LOC100789420, Cupin type-1 domain-containing protein, Glycine max [I1KSR6]

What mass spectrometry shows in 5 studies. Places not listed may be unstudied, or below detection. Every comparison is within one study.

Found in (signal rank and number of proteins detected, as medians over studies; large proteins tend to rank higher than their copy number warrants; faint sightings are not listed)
  radicle | rank 43 of 3100 (1 study)
  root | rank 93 of 5500 (1 study)
  alternative protein food | rank 610 of 4300 (1 study)
  tofu | rank 570 of 1300 (1 study)
  miso (microbial community with Glycine max) | rank 660 of 1200 (1 study)
  seed | rank 1300 of 3500 (1 study)